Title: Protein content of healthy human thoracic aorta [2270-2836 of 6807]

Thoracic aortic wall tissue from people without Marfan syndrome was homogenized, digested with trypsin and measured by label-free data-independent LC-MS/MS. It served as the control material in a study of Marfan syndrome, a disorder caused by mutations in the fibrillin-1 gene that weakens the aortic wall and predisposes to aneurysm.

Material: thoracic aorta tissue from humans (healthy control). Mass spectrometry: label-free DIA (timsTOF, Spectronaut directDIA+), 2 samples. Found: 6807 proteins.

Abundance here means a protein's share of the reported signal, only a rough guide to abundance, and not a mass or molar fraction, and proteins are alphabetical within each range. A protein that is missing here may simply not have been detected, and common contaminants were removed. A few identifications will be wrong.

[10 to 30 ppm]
- Protein kinase domain-containing protein (A0A0B4J203)
- A2ML1
- ABCA6
- ABCB7
- ABCC6
- ABCF1
- ABLIM1
- ABRAXAS2
- ACACA
- ACE
- ACOT7
- ACOX1
- ACSF3
- ACSS3
- ACTL6A
- ACTR10
- ACY1
- ADAM17
- ADAMTSL4
- ADCY5
- ADGRE5
- ADGRG3
- ADGRL4
- ADK
- ADSL
- ADSS1
- AGO3
- AGPS
- AIDA
- AIP
- AKT2
- ALDH18A1
- ALG1
- ALG11
- ALG2
- ALG5
- ALOX15
- AMDHD2
- ANKFY1
- ANO10
- ANP32E
- ANTXR2
- AP1G1
- AP3M1
- APIP
- APOC1
- APOL1
- APOM
- APP
- AQP7
- ARHGAP10
- ARHGEF17
- ARHGEF7
- ARMC10
- ARSA
- ASMTL
- ATAD1
- ATAD3A
- ATP13A1
- ATP2A3
- ATP2B1
- ATP6V1H
- ATP9A
- ATRAID
- BIN1
- BLMH
- BPGM
- BPHL
- BRI3BP
- BROX
- BTD
- BTN3A3
- BTNL9
- C11orf68
- C1orf198
- C1QTNF7
- CAB39
- CALCRL
- CALHM2
- CALHM5
- CAMP
- CAND2
- CAPG
- CARS2
- CASK
- CCAR1
- CCAR2
- CCDC51
- CDK4
- CDS2
- CELF1
- CFAP20
- CFHR4
- CHD4
- CHMP6
- CHTOP
- CIAO1
- CISD3
- CKAP5
- CKMT2
- CLCN7
- CLEC14A
- CLMP
- CLPTM1
- CLTB
- CLYBL
- CMTM7
- CNOT9
- CNTN1
- COASY
- COLEC12
- COMMD3-BMI1
- COPS4
- COPS5
- COQ7
- COX6B1
- CPN2
- CPNE2
- CRELD2
- CRLS1
- CRTAP
- CRYBA1
- CSAD
- CTIF
- CTPS2
- CTSH
- CUL1
- CUL3
- CUL4B
- CYB5B
- CYP20A1
- CYP27A1
- DAAM1
- DCAKD
- DCLK1
- DCTN2
- DDR2
- DDX46
- DECR2
- DEK
- DERA
- DHRS7B
- DHX16
- DIAPH2
- DIP2C
- DNA2
- DNAJA3
- DNAJB12
- DNAJC3
- DNASE2
- DOCK9
- DTD1
- DTYMK
- S-phase kinase-associated protein 1 (E5RI56)
- ECHDC2
- EFHD1
- EFR3A
- EGFR
- EHHADH
- EIF2B1
- EIF4B
- ELOVL5
- EMC4
- EMILIN2
- EMILIN3
- EML3
- EPB41L3
- EPHB2
- EPHB4
- EPS15
- ERC1
- ERGIC3
- EXOC4
- EXOC7
- EXOC8
- F11
- F13B
- FABP1
- FAF2
- FAHD2A
- FAM114A1
- FBXL20
- FBXW5
- FCER1G
- FCGBP
- FCGR2B
- FIS1
- FITM2
- FKBP5
- FKBP8
- FLAD1
- FNDC11
- FSTL1
- FYCO1
- GAA
- GABARAP
- GAS6
- GATD1
- GATD3
- GATM
- GBA1
- GCLC
- GCN1
- GET1
- GFPT1
- GHDC
- GIMAP1
- GLB1
- GNG5
- GOSR2
- GPLD1
- GPT
- GRN
- GSK3A
- GUSB
- GYS1
- GZMA
- HAL
- HBG2
- HDAC1
- HDHD2
- HFE
- HINT3
- HIP1
- HK2
- HLA-DMB
- HLA-E
- HLA-F
- HNRNPA0
- HOMER3
- HSD17B8
- HSPA4L
- HTATIP2
- HUWE1
- HVCN1
- IFI16
- IFI30
- IGFALS
- IGHD
- IGHV1-18
- IGHV2-5
- IGHV2-70D
- IGHV3-15
- IGHV3-38
- IGSF8
- IL34
- INMT
- INPP5A
- IPO5
- IRAG1
- ISG15
- ITGA9
- ITIH3
- ITSN1
- JAGN1
- JTB
- KALRN
- KANK3
- KCNMA1
- KEL
- KIAA1671
- KIFBP
- KLHL42
- KPNA3
- LACTB
- LACTB2
- LANCL2
- LARS1
- LCLAT1
- LEFTY2
- LFNG
- LGALS12
- LHFPL6
- LIMCH1
- LIMD1
- LMO7
- LOXL3
- LRG1
- LRRC40
- LRRFIP2
- LSAMP
- LTBP3
- LYN
- LYVE1
- MAP1S
- MAP2K2
- MAP3K5
- MBOAT7
- MCTS1
- METAP1
- METAP2
- MFN2
- MICAL1
- MMUT
- MOB1B/MOB1A
- MOB2
- MPC2
- MRPL22
- MRPL24
- MRPS2
- MSR1
- MSRA
- MT-ND1
- MT-ND2
- MT-ND5
- MTOR
- MTX1
- MVD
- MXRA8
- MYO18A
- MYO1E
- NAA15
- NADK2
- NCEH1
- NDUFAF4
- NDUFV3
- NECAP2
- NECTIN2
- NEDD4
- NEK7
- NES
- NFIA
- NFIB
- NGF
- NIF3L1
- NMT1
- NOTCH2
- NPLOC4
- NPR1
- NSDHL
- NT5C2
- NT5DC1
- NTM
- NUDT16
- NUMB
- NUMBL
- NUP107
- NUP155
- NUP160
- NUP98
- OGA
- OMD
- ORMDL3
- OS9
- OTUB1
- P2RX4
- P3H1
- P4HA1
- PAIP1
- PALM
- PAMR1
- PAPPA
- PBDC1
- PCYT1A
- PDAP1
- PDE2A
- PDE3B
- PDE5A
- PDF
- PDK3
- PES1
- PGM3
- PI4K2A
- PI4KA
- PID1
- PIP4P2
- PKP1
- PLAT
- PLCD3
- PLCG1
- PLXNA4
- PMVK
- POF1B
- POGLUT1
- POLR2B
- PPFIBP1
- PPIL1
- PPME1
- PPP1R12C
- PPP1R13L
- PPP2R5E
- PPP3CB
- PPP5C
- PPP6C
- PRCP
- PRG3
- PRKCB
- PRKRA
- PRMT5
- PROCR
- PRPS2
- PRRC1
- PSMD9
- PSPC1
- PTGES
- PTK2
- PTN
- PTP4A2
- PTPN1
- PTPRA
- PTPRF
- PTPRG
- PTPRM
- PTTG1IP
- PVR
- QPCT
- RAB22A
- RAB32
- RAB3C
- RAE1
- RANBP2
- RANBP3
- RASL12
- RBM3
- RBMXL1
- RBP1
- RBP7
- RBX1
- RECK
- REEP6
- RENBP
- RETREG3
- RHCE
- RHOT2
- RMDN1
- RNF170
- RPS6KA3
- RRAGA
- RUNX1
- RUSF1
- SAFB
- SAR1B
- SARNP
- SCAMP1
- SCAMP2
- SCYL1
- SDHC
- SEC61G
- SELENOT
- SF3B2
- SGPL1
- SH3BGRL
- SHTN1
- SIDT2
- SKIC3
- SLC14A1
- SLC16A1
- SLC22A18
- SLC25A13
- SLC25A22
- SLC25A35
- SLC25A46
- SLC27A4
- SLC30A7
- SLC35F6
- SLC39A7
- SLC3A2
- SLC41A3
- SLC44A1
- SLK
- SMAD2
- SMARCA1
- SMARCA2
- SMARCC2
- SMIM1
- SMOC1
- SNCG
- SNRNP40
- SNRPA
- SNRPA1
- SNRPG
- SNTA1
- SNU13
- SNX27
- SPAG9
- SPART
- SPCS1
- SPRYD4
- SRP54
- SRP68
- SRP72
- SRSF4
- SRSF5
- SSH3
- ST6GAL1
- STAMBP
- STBD1
- STC2
- STK38L
- STOML2
- STRN3
- STS
- STX12
- SULT1A1
- SURF1
- SWAP70
- SYNE1
- SYNE2
- SYTL2
- TANGO2
- TAP1
- TAX1BP3
- TBC1D9B
- TBCA
- THBS3
- THUMPD1
- TIMM21
- TIMM22
- TIPRL
- TKFC
- TMED1
- TMEM165
- TMEM30A
- TMEM35B
- TMEM63A
- TMEM65
- TMLHE
- TMOD2
- TNFAIP2
- TNS3
- TOLLIP
- TOM1
- TOR1A
- TPPP
- TPPP3
- TPR
- TRAPPC1
- TRAPPC5
- TRAPPC6B
- TRIM21
- TRIP10
- TRIP6
- TRMT10C
- TSFM
- TSG101
- TSPAN13
- TSPAN14
- TSPAN6
- TTC1
- TUBB1
- TUBG1
- U2AF2
- UBA6
- UBE2V1
- UBE4A
- UBP1
- UBR4
- UBXN4
- UPF1
- USP15
- USP7
- VAMP3
- VEZT
- VMP1
- VPS18
- VPS35L
- WDR47
- WLS
- WWC3
- XPNPEP1
- XPO7
- YAP1
- YIPF4
- YIPF6
- YKT6
- ZDHHC2
- ZFYVE19